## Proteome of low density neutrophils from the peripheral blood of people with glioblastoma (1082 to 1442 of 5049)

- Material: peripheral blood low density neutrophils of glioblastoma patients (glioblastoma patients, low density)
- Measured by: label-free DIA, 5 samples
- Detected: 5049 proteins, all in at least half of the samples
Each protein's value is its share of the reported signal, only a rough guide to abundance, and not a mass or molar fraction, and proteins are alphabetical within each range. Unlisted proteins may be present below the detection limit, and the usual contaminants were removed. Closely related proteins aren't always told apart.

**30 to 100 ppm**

| Gene | Accession | Protein name |
| --- | --- | --- |
| ABCF1 | Q8NE71 | ATP-binding cassette sub-family F member 1 |
| ACAA1 | P09110 | 3-ketoacyl-CoA thiolase, peroxisomal |
| ACAA2 | P42765 | 3-ketoacyl-CoA thiolase, mitochondrial |
| ACAT1 | P24752 | Acetyl-CoA acetyltransferase, mitochondrial |
| ACAT2 | Q9BWD1 | Acetyl-CoA acetyltransferase, cytosolic |
| ACIN1 | Q9UKV3 | Apoptotic chromatin condensation inducer in the nucleus |
| ACP1 | P24666 | Low molecular weight phosphotyrosine protein phosphatase |
| ADPGK | Q9BRR6 | ADP-dependent glucokinase |
| ADSL | P30566 | Adenylosuccinate lyase |
| AGA | P20933 | N(4)-(beta-N-acetylglucosaminyl)-L-asparaginase |
| AGAP2 | Q99490 | Arf-GAP with GTPase, ANK repeat and PH domain-containing protein 2 |
| AGFG1 | P52594 | Arf-GAP domain and FG repeat-containing protein 1 |
| AGO1 | Q9UL18 | Protein argonaute-1 |
| AHSA1 | O95433 | Activator of 90 kDa heat shock protein ATPase homolog 1 |
| AIF1 | P55008 | Allograft inflammatory factor 1 |
| AIMP1 | Q12904 | Aminoacyl tRNA synthase complex-interacting multifunctional protein 1 |
| ALAD | P13716 | Delta-aminolevulinic acid dehydratase |
| ALDH16A1 | Q8IZ83 | Aldehyde dehydrogenase family 16 member A1 |
| ALPL | P05186 | Alkaline phosphatase, tissue-nonspecific isozyme |
| ALYREF | Q86V81 | THO complex subunit 4 |
| ANKRD13A | Q8IZ07 | Ankyrin repeat domain-containing protein 13A |
| ANKRD44 | Q8N8A2 | Serine/threonine-protein phosphatase 6 regulatory ankyrin repeat subunit B |
| AP1G2 | O75843 | AP-1 complex subunit gamma-like 2 |
| API5 | Q9BZZ5 | Apoptosis inhibitor 5 |
| APIP | Q96GX9 | Methylthioribulose-1-phosphate dehydratase |
| ARF5 | P84085 | ADP-ribosylation factor 5 |
| ARFGEF1 | Q9Y6D6 | Brefeldin A-inhibited guanine nucleotide-exchange protein 1 |
| ARHGAP30 | Q7Z6I6 | Rho GTPase-activating protein 30 |
| ARMT1 | Q9H993 | Damage-control phosphatase ARMT1 |
| ATG3 | Q9NT62 | Ubiquitin-like-conjugating enzyme ATG3 |
| ATM | Q13315 | Serine-protein kinase ATM |
| ATP13A1 | Q9HD20 | Endoplasmic reticulum transmembrane helix translocase |
| ATP2B4 | P23634 | Plasma membrane calcium-transporting ATPase 4 |
| ATP5MG | O75964 | ATP synthase F(0) complex subunit g, mitochondrial |
| ATP6V1D | Q9Y5K8 | V-type proton ATPase subunit D |
| ATP6V1G1 | O75348 | V-type proton ATPase subunit G 1 |
| B2M | P61769 | Beta-2-microglobulin |
| BACC1 | Q8IXM2 | BPTF-associated chromatin complex component 1 |
| BARGIN | Q6ZT62 | Bargin |
| BICD2 | Q8TD16 | Protein bicaudal D homolog 2 |
| BOLA2 | Q9H3K6 | BolA-like protein 2 |
| BPNT1 | O95861 | 3'(2'),5'-bisphosphate nucleotidase 1 |
| BROX | Q5VW32 | BRO1 domain-containing protein BROX |
| BSG | P35613 | Basigin |
| C11orf54 | Q9H0W9 | Ester hydrolase C11orf54 |
| CACYBP | Q9HB71 | Calcyclin-binding protein |
| CAMK2G | Q13555 | Calcium/calmodulin-dependent protein kinase type II subunit gamma |
| CASP8 | Q14790 | Caspase-8 |
| CCAR1 | Q8IX12 | Cell division cycle and apoptosis regulator protein 1 |
| CCDC22 | O60826 | Coiled-coil domain-containing protein 22 |
| CD44 | P16070 | CD44 antigen |
| CD47 | Q08722 | Leukocyte surface antigen CD47 |
| CD55 | P08174 | Complement decay-accelerating factor |
| CD59 | P13987 | CD59 glycoprotein |
| CD93 | Q9NPY3 | Complement component C1q receptor |
| CEMIP2 | Q9UHN6 | Cell surface hyaluronidase CEMIP2 |
| CERT1 | Q9Y5P4 | Ceramide transfer protein |
| CHD4 | Q14839 | Chromodomain-helicase-DNA-binding protein 4 |
| CHP1 | Q99653 | Calcineurin B homologous protein 1 |
| CLEC4D | Q8WXI8 | C-type lectin domain family 4 member D |
| CLINT1 | Q14677 | Clathrin interactor 1 |
| CLTB | P09497 | Clathrin light chain B |
| CNPY3 | Q9BT09 | Protein canopy homolog 3 |
| COMT | P21964 | Catechol O-methyltransferase |
| COPS2 | P61201 | COP9 signalosome complex subunit 2 |
| CPSF6 | Q16630 | Cleavage and polyadenylation specificity factor subunit 6 |
| CPT1A | P50416 | Carnitine O-palmitoyltransferase 1, liver isoform |
| CRKL | P46109 | Crk-like protein |
| CSNK2A1 | P68400 | Casein kinase II subunit alpha |
| CSRP1 | P21291 | Cysteine and glycine-rich protein 1 |
| CTPS1 | P17812 | CTP synthase 1 |
| CTSB | P07858 | Cathepsin B |
| CTSH | P09668 | Pro-cathepsin H |
| CUL4B | Q13620 | Cullin-4B |
| CYB5R1 | Q9UHQ9 | NADH-cytochrome b5 reductase 1 |
| CYTH1 | Q15438 | Cytohesin-1 |
| DCTN3 | O75935 | Dynactin subunit 3 |
| DCTN4 | Q9UJW0 | Dynactin subunit 4 |
| DENND3 | A2RUS2 | DENN domain-containing protein 3 |
| DIAPH2 | O60879 | Protein diaphanous homolog 2 |
| DIP2B | Q9P265 | Disco-interacting protein 2 homolog B |
| DNAJA2 | O60884 | DnaJ homolog subfamily A member 2 |
| DNM1L | O00429 | Dynamin-1-like protein |
| DPP7 | Q9UHL4 | Dipeptidyl peptidase 2 |
| DTYMK | P23919 | Thymidylate kinase |
| DYNC1I2 | Q13409 | Cytoplasmic dynein 1 intermediate chain 2 |
| DYNC1LI1 | Q9Y6G9 | Cytoplasmic dynein 1 light intermediate chain 1 |
| ECPAS | Q5VYK3 | Proteasome adapter and scaffold protein ECM29 |
| EHD4 | Q9H223 | EH domain-containing protein 4 |
| EIF2S2 | P20042 | Eukaryotic translation initiation factor 2 subunit 2 |
| EIF3D | O15371 | Eukaryotic translation initiation factor 3 subunit D |
| EIF3E | P60228 | Eukaryotic translation initiation factor 3 subunit E |
| EIF3H | O15372 | Eukaryotic translation initiation factor 3 subunit H |
| EIF3L | Q9Y262 | Eukaryotic translation initiation factor 3 subunit L |
| EIF3M | Q7L2H7 | Eukaryotic translation initiation factor 3 subunit M |
| EIF4B | P23588 | Eukaryotic translation initiation factor 4B |
| EIF4H | Q15056 | Eukaryotic translation initiation factor 4H |
| ELAVL1 | Q15717 | ELAV-like protein 1 |
| ELMO2 | Q96JJ3 | Engulfment and cell motility protein 2 |
| ENOPH1 | Q9UHY7 | Enolase-phosphatase E1 |
| EPS15L1 | Q9UBC2 | Epidermal growth factor receptor substrate 15-like 1 |
| EPX | P11678 | Eosinophil peroxidase |
| ERLIN1 | O75477 | Erlin-1 |
| ETF1 | P62495 | Eukaryotic peptide chain release factor subunit 1 |
| EXOC2 | Q96KP1 | Exocyst complex component 2 |
| EXOC7 | Q9UPT5 | Exocyst complex component 7 |
| FAM107B | Q9H098 | Protein FAM107B |
| FAM120A | Q9NZB2 | Constitutive coactivator of PPAR-gamma-like protein 1 |
| FARSB | Q9NSD9 | Phenylalanine--tRNA ligase beta subunit |
| FASN | P49327 | Fatty acid synthase |
| FH | P07954 | Fumarate hydratase, mitochondrial |
| FKBP1A | P62942 | Peptidyl-prolyl cis-trans isomerase FKBP1A |
| FPR2 | P25090 | N-formyl peptide receptor 2 |
| FTH1 | P02794 | Ferritin heavy chain |
| FYB1 | O15117 | FYN-binding protein 1 |
| GALK1 | P51570 | Galactokinase |
| GCLM | P48507 | Glutamate--cysteine ligase regulatory subunit |
| GCN1 | Q92616 | Stalled ribosome sensor GCN1 |
| GFUS | Q13630 | GDP-L-fucose synthase |
| GGCT | O75223 | Gamma-glutamylcyclotransferase |
| GIT2 | Q14161 | ARF GTPase-activating protein GIT2 |
| GLRX | P35754 | Glutaredoxin-1 |
| GLUD1 | P00367 | Glutamate dehydrogenase 1, mitochondrial |
| GMPPB | Q9Y5P6 | Mannose-1-phosphate guanylyltransferase catalytic subunit beta |
| GMPR2 | Q9P2T1 | GMP reductase 2 |
| GNAQ | P50148 | Guanine nucleotide-binding protein G(q) subunit alpha |
| GNPDA2 | Q8TDQ7 | Glucosamine-6-phosphate deaminase 2 |
| GPX4 | P36969 | Phospholipid hydroperoxide glutathione peroxidase GPX4 |
| GRIPAP1 | Q4V328 | GRIP1-associated protein 1 |
| GSPT1 | P15170 | Eukaryotic peptide chain release factor GTP-binding subunit ERF3A |
| GSTK1 | Q9Y2Q3 | Glutathione S-transferase kappa 1 |
| GSTM1 | P09488 | Glutathione S-transferase Mu 1 |
| HAGH | Q16775 | Hydroxyacylglutathione hydrolase, mitochondrial |
| HEBP1 | Q9NRV9 | Heme-binding protein 1 |
| HGS | O14964 | Hepatocyte growth factor-regulated tyrosine kinase substrate |
| HMGA1 | P17096 | High mobility group protein HMG-I/HMG-Y |
| HSDL2 | Q6YN16 | Hydroxysteroid dehydrogenase-like protein 2 |
| HTATIP2 | Q9BUP3 | Protein HTATIP2 |
| HTT | P42858 | Huntingtin |
| IARS2 | Q9NSE4 | Isoleucine--tRNA ligase, mitochondrial |
| ITPRIP | Q8IWB1 | Inositol 1,4,5-trisphosphate receptor-interacting protein |
| KARS1 | Q15046 | Lysine--tRNA ligase |
| KIF1B | O60333 | Kinesin-like protein KIF1B |
| LCK | P06239 | Tyrosine-protein kinase Lck |
| LPCAT3 | Q6P1A2 | Lysophospholipid acyltransferase 5 |
| LRG1 | P02750 | Leucine-rich alpha-2-glycoprotein |
| LSM2 | Q9Y333 | U6 snRNA-associated Sm-like protein LSm2 |
| LUC7L2 | Q9Y383 | Putative RNA-binding protein Luc7-like 2 |
| MANF | P55145 | Mesencephalic astrocyte-derived neurotrophic factor |
| MAP1S | Q66K74 | Microtubule-associated protein 1S |
| MAP2K2 | P36507 | Dual specificity mitogen-activated protein kinase kinase 2 |
| MAPKAPK2 | P49137 | MAP kinase-activated protein kinase 2 |
| MAPRE1 | Q15691 | Microtubule-associated protein RP/EB family member 1 |
| MARK2 | Q7KZI7 | Serine/threonine-protein kinase MARK2 |
| MARK3 | P27448 | MAP/microtubule affinity-regulating kinase 3 |
| MAT2A | P31153 | S-adenosylmethionine synthase isoform type-2 |
| MAT2B | Q9NZL9 | Methionine adenosyltransferase 2 subunit beta |
| MBOAT7 | Q96N66 | Membrane-bound acylglycerophosphatidylinositol O-acyltransferase MBOAT7 |
| MCTS1 | Q9ULC4 | Malignant T-cell-amplified sequence 1 |
| MEMO1 | Q9Y316 | Protein MEMO1 |
| MFSD10 | Q14728 | Major facilitator superfamily domain-containing protein 10 |
| MLEC | Q14165 | Malectin |
| MLKL | Q8NB16 | Mixed lineage kinase domain-like protein |
| MOB1B/MOB1A | Q7L9L4 | MOB kinase activator 1B |
| MOSPD2 | Q8NHP6 | Motile sperm domain-containing protein 2 |
| MSRA | Q9UJ68 | Mitochondrial peptide methionine sulfoxide reductase |
| MTA2 | O94776 | Metastasis-associated protein MTA2 |
| MTAP | Q13126 | S-methyl-5'-thioadenosine phosphorylase |
| MYCBP2 | O75592 | E3 ubiquitin-protein ligase MYCBP2 |
| NAE1 | Q13564 | NEDD8-activating enzyme E1 regulatory subunit |
| NAP1L4 | Q99733 | Nucleosome assembly protein 1-like 4 |
| NDUFV1 | P49821 | NADH dehydrogenase [ubiquinone] flavoprotein 1, mitochondrial |
| NMT1 | P30419 | Glycylpeptide N-tetradecanoyltransferase 1 |
| NOP56 | O00567 | Nucleolar protein 56 |
| NOP58 | Q9Y2X3 | Nucleolar protein 58 |
| NPLOC4 | Q8TAT6 | Nuclear protein localization protein 4 homolog |
| NUCB1 | Q02818 | Nucleobindin-1 |
| NUCB2 | P80303 | Nucleobindin-2 |
| NUDT21 | O43809 | Cleavage and polyadenylation specificity factor subunit 5 |
| NUDT5 | Q9UKK9 | ADP-sugar pyrophosphatase |
| NUMB | P49757 | Protein numb homolog |
| NUP155 | O75694 | Nuclear pore complex protein Nup155 |
| NUP205 | Q92621 | Nuclear pore complex protein Nup205 |
| OSBPL8 | Q9BZF1 | Oxysterol-binding protein-related protein 8 |
| OSCAR | Q8IYS5 | Osteoclast-associated immunoglobulin-like receptor |
| OTULINL | Q9NUU6 | Inactive ubiquitin thioesterase OTULINL |
| P0DOX7 | P0DOX7 | Immunoglobulin kappa light chain |
| PACS1 | Q6VY07 | Phosphofurin acidic cluster sorting protein 1 |
| PAK1 | Q13153 | Serine/threonine-protein kinase PAK 1 |
| PCNA | P12004 | Proliferating cell nuclear antigen |
| PDHA1 | P08559 | Pyruvate dehydrogenase E1 component subunit alpha, somatic form, mitochondrial |
| PECAM1 | P16284 | Platelet endothelial cell adhesion molecule |
| PFAS | O15067 | Phosphoribosylformylglycinamidine synthase |
| PFDN2 | Q9UHV9 | Prefoldin subunit 2 |
| PFKFB4 | Q16877 | 6-phosphofructo-2-kinase/fructose-2,6-bisphosphatase 4 |
| PGLS | O95336 | 6-phosphogluconolactonase |
| PGP | A6NDG6 | Glycerol-3-phosphate phosphatase |
| PHB1 | P35232 | Prohibitin 1 |
| PHKA2 | P46019 | Phosphorylase b kinase regulatory subunit alpha, liver isoform |
| PHKB | Q93100 | Phosphorylase b kinase regulatory subunit beta |
| PIK3AP1 | Q6ZUJ8 | Phosphoinositide 3-kinase adapter protein 1 |
| PIP4K2A | P48426 | Phosphatidylinositol 5-phosphate 4-kinase type-2 alpha |
| PIP4P2 | Q8N4L2 | Type 2 phosphatidylinositol 4,5-bisphosphate 4-phosphatase |
| PITHD1 | Q9GZP4 | PITH domain-containing protein 1 |
| PITPNB | P48739 | Phosphatidylinositol transfer protein beta isoform |
| PITPNM1 | O00562 | Membrane-associated phosphatidylinositol transfer protein 1 |
| PLAA | Q9Y263 | Phospholipase A-2-activating protein |
| PLAUR | Q03405 | Urokinase plasminogen activator surface receptor |
| PLD1 | Q13393 | Phospholipase D1 |
| POLR2B | P30876 | DNA-directed RNA polymerase II subunit RPB2 |
| POTEI | P0CG38 | POTE ankyrin domain family member I |
| PPCS | Q9HAB8 | Phosphopantothenate--cysteine ligase |
| PPM1A | P35813 | Protein phosphatase 1A |
| PPP2R2A | P63151 | Serine/threonine-protein phosphatase 2A 55 kDa regulatory subunit B alpha isoform |
| PPP3R1 | P63098 | Calcineurin subunit B type 1 |
| PPP6C | O00743 | Serine/threonine-protein phosphatase 6 catalytic subunit |
| PPP6R1 | Q9UPN7 | Serine/threonine-protein phosphatase 6 regulatory subunit 1 |
| PRDX2 | P32119 | Peroxiredoxin-2 |
| PRKAA1 | Q13131 | 5'-AMP-activated protein kinase catalytic subunit alpha-1 |
| PRKACB | P22694 | cAMP-dependent protein kinase catalytic subunit beta |
| PRKAG1 | P54619 | 5'-AMP-activated protein kinase subunit gamma-1 |
| PRKAR2A | P13861 | cAMP-dependent protein kinase type II-alpha regulatory subunit |
| PRPF19 | Q9UMS4 | Pre-mRNA-processing factor 19 |
| PRPF40A | O75400 | Pre-mRNA-processing factor 40 homolog A |
| PSD4 | Q8NDX1 | PH and SEC7 domain-containing protein 4 |
| PSMB6 | P28072 | Proteasome subunit beta type-6 |
| PSMB9 | P28065 | Proteasome subunit beta type-9 |
| PSMD13 | Q9UNM6 | 26S proteasome non-ATPase regulatory subunit 13 |
| PSMD5 | Q16401 | 26S proteasome non-ATPase regulatory subunit 5 |
| PSTPIP2 | Q9H939 | Proline-serine-threonine phosphatase-interacting protein 2 |
| PTBP3 | O95758 | Polypyrimidine tract-binding protein 3 |
| PTPN11 | Q06124 | Tyrosine-protein phosphatase non-receptor type 11 |
| PTPN23 | Q9H3S7 | Tyrosine-protein phosphatase non-receptor type 23 |
| QARS1 | P47897 | Glutamine--tRNA ligase |
| RAB24 | Q969Q5 | Ras-related protein Rab-24 |
| RAB29 | O14966 | Ras-related protein Rab-7L1 |
| RAB33B | Q9H082 | Ras-related protein Rab-33B |
| RAB5C | P51148 | Ras-related protein Rab-5C |
| RAB8A | P61006 | Ras-related protein Rab-8A |
| RAB8B | Q92930 | Ras-related protein Rab-8B |
| RAD21 | O60216 | Double-strand-break repair protein rad21 homolog |
| RAD50 | Q92878 | DNA repair protein RAD50 |
| RASGRP4 | Q8TDF6 | RAS guanyl-releasing protein 4 |
| RBM14 | Q96PK6 | RNA-binding protein 14 |
| RBM25 | P49756 | RNA-binding protein 25 |
| RBM39 | Q14498 | RNA-binding protein 39 |
| RCC1 | P18754 | Regulator of chromosome condensation |
| REL | Q04864 | Proto-oncogene c-Rel |
| RGS14 | O43566 | Regulator of G-protein signaling 14 |
| RIN3 | Q8TB24 | Ras and Rab interactor 3 |
| RO60 | P10155 | RNA-binding protein RO60 |
| RPL10 | P27635 | Large ribosomal subunit protein uL16 |
| RPL10A | P62906 | Large ribosomal subunit protein uL1 |
| RPL15 | P61313 | Large ribosomal subunit protein eL15 |
| RPL17 | P18621 | Large ribosomal subunit protein uL22 |
| RPL18A | Q02543 | Large ribosomal subunit protein eL20 |
| RPL24 | P83731 | Large ribosomal subunit protein eL24 |
| RPL30 | P62888 | Large ribosomal subunit protein eL30 |
| RPL35 | P42766 | Large ribosomal subunit protein uL29 |
| RPL36 | Q9Y3U8 | Large ribosomal subunit protein eL36 |
| RPLP0 | P05388 | Large ribosomal subunit protein uL10 |
| RPS11 | P62280 | Small ribosomal subunit protein uS17 |
| RPS19 | P39019 | Small ribosomal subunit protein eS19 |
| RPS21 | P63220 | Small ribosomal subunit protein eS21 |
| RPS5 | P46782 | Small ribosomal subunit protein uS7 |
| RRAGA | Q7L523 | Ras-related GTP-binding protein A |
| RRAGC | Q9HB90 | Ras-related GTP-binding protein C |
| RRBP1 | Q9P2E9 | Ribosome-binding protein 1 |
| RRM1 | P23921 | Ribonucleoside-diphosphate reductase large subunit |
| RTN4 | Q9NQC3 | Reticulon-4 |
| SAFB | Q15424 | Scaffold attachment factor B1 |
| SAMHD1 | Q9Y3Z3 | Deoxynucleoside triphosphate triphosphohydrolase SAMHD1 |
| SAR1A | Q9NR31 | Small COPII coat GTPase SAR1A |
| SAR1B | Q9Y6B6 | Small COPII coat GTPase SAR1B |
| SARNP | P82979 | SAP domain-containing ribonucleoprotein |
| SASH3 | O75995 | SAM and SH3 domain-containing protein 3 |
| SCYL2 | Q6P3W7 | SCY1-like protein 2 |
| SDCBP | O00560 | Syntenin-1 |
| SEC13 | P55735 | Protein SEC13 homolog |
| SEC22B | O75396 | Vesicle-trafficking protein SEC22b |
| SEC63 | Q9UGP8 | Translocation protein SEC63 homolog |
| SEPTIN5 | Q99719 | Septin-5 |
| SF3A1 | Q15459 | Splicing factor 3A subunit 1 |
| SF3B2 | Q13435 | Splicing factor 3B subunit 2 |
| SH3GL1 | Q99961 | Endophilin-A2 |
| SHMT1 | P34896 | Serine hydroxymethyltransferase, cytosolic |
| SKIC8 | Q9GZS3 | Superkiller complex protein 8 |
| SLC15A4 | Q8N697 | Solute carrier family 15 member 4 |
| SLC16A3 | O15427 | Monocarboxylate transporter 4 |
| SLC27A2 | O14975 | Long-chain fatty acid transport protein 2 |
| SLCO4C1 | Q6ZQN7 | Solute carrier organic anion transporter family member 4C1 |
| SMARCC2 | Q8TAQ2 | SWI/SNF complex subunit SMARCC2 |
| SNRNP70 | P08621 | U1 small nuclear ribonucleoprotein 70 kDa |
| SNRPA1 | P09661 | U2 small nuclear ribonucleoprotein A' |
| SNRPB/SNRPN | P14678 | Small nuclear ribonucleoprotein-associated proteins B and B' |
| SNRPGP15/SNRPG | A8MWD9 | Putative small nuclear ribonucleoprotein G-like protein 15 |
| SOS2 | Q07890 | Son of sevenless homolog 2 |
| SRP14 | P37108 | Signal recognition particle 14 kDa protein |
| SRP19 | P09132 | Signal recognition particle 19 kDa protein |
| SRSF6 | Q13247 | Serine/arginine-rich splicing factor 6 |
| SRSF7 | Q16629 | Serine/arginine-rich splicing factor 7 |
| SSR1 | P43307 | Translocon-associated protein subunit alpha |
| SSRP1 | Q08945 | FACT complex subunit SSRP1 |
| STAT6 | P42226 | Signal transducer and activator of transcription 6 |
| STBD1 | O95210 | Starch-binding domain-containing protein 1 |
| STRN | O43815 | Striatin |
| STT3A | P46977 | Dolichyl-diphosphooligosaccharide--protein glycosyltransferase subunit STT3A |
| STX3 | Q13277 | Syntaxin-3 |
| STXBP5 | Q5T5C0 | Syntaxin-binding protein 5 |
| SUCLG1 | P53597 | Succinate--CoA ligase [ADP/GDP-forming] subunit alpha, mitochondrial |
| SUGT1 | Q9Y2Z0 | Protein SGT1 homolog |
| SUPT5H | O00267 | Transcription elongation factor SPT5 |
| SWAP70 | Q9UH65 | Switch-associated protein 70 |
| TAPBP | O15533 | Tapasin |
| TARDBP | Q13148 | TAR DNA-binding protein 43 |
| TCERG1 | O14776 | Transcription elongation regulator 1 |
| TGOLN2 | O43493 | Trans-Golgi network integral membrane protein 2 |
| THYN1 | Q9P016 | Thymocyte nuclear protein 1 |
| TIPRL | O75663 | TIP41-like protein |
| TLR2 | O60603 | Toll-like receptor 2 |
| TM9SF2 | Q99805 | Transmembrane 9 superfamily member 2 |
| TMED5 | Q9Y3A6 | Transmembrane emp24 domain-containing protein 5 |
| TMEM33 | P57088 | Transmembrane protein 33 |
| TMEM63A | O94886 | Mechanosensitive cation channel TMEM63A |
| TMT1A | Q9H8H3 | Thiol S-methyltransferase TMT1A |
| TNFAIP8 | O95379 | Tumor necrosis factor alpha-induced protein 8 |
| TNPO3 | Q9Y5L0 | Transportin-3 |
| TOLLIP | Q9H0E2 | Toll-interacting protein |
| TOM1 | O60784 | Target of Myb1 membrane trafficking protein |
| TOR4A | Q9NXH8 | Torsin-4A |
| TRIM28 | Q13263 | Transcription intermediary factor 1-beta |
| TSNAX | Q99598 | Translin-associated protein X |
| TXNDC5 | Q8NBS9 | Thioredoxin domain-containing protein 5 |
| TYMP | P19971 | Thymidine phosphorylase |
| UBA2 | Q9UBT2 | SUMO-activating enzyme subunit 2 |
| UBA7 | P41226 | Ubiquitin-like modifier-activating enzyme 7 |
| UBE2D3 | P61077 | Ubiquitin-conjugating enzyme E2 D3 |
| UBLCP1 | Q8WVY7 | Ubiquitin-like domain-containing CTD phosphatase 1 |
| UCHL3 | P15374 | Ubiquitin carboxyl-terminal hydrolase isozyme L3 |
| UCHL5 | Q9Y5K5 | Ubiquitin carboxyl-terminal hydrolase isozyme L5 |
| UFL1 | O94874 | E3 UFM1-protein ligase 1 |
| UQCRC1 | P31930 | Cytochrome b-c1 complex subunit 1, mitochondrial |
| USP24 | Q9UPU5 | Ubiquitin carboxyl-terminal hydrolase 24 |
| USP4 | Q13107 | Ubiquitin carboxyl-terminal hydrolase 4 |
| UTRN | P46939 | Utrophin |
| VAMP7 | P51809 | Vesicle-associated membrane protein 7 |
| VAMP8 | Q9BV40 | Vesicle-associated membrane protein 8 |
| VDAC1 | P21796 | Non-selective voltage-gated ion channel VDAC1 |
| VDAC2 | P45880 | Non-selective voltage-gated ion channel VDAC2 |
| VPS11 | Q9H270 | Vacuolar protein sorting-associated protein 11 homolog |
| VPS13C | Q709C8 | Intermembrane lipid transfer protein VPS13C |
| VPS18 | Q9P253 | Vacuolar protein sorting-associated protein 18 homolog |
| VPS26B | Q4G0F5 | Vacuolar protein sorting-associated protein 26B |
| VPS35L | Q7Z3J2 | VPS35 endosomal protein-sorting factor-like |
| VPS39 | Q96JC1 | Vam6/Vps39-like protein |
| WASHC4 | Q2M389 | WASH complex subunit 4 |
| WDFY1 | Q8IWB7 | WD repeat and FYVE domain-containing protein 1 |
| WDFY4 | Q6ZS81 | WD repeat- and FYVE domain-containing protein 4 |
| WDR44 | Q5JSH3 | WD repeat-containing protein 44 |
| XPOT | O43592 | Exportin-T |
| YKT6 | O15498 | Synaptobrevin homolog YKT6 |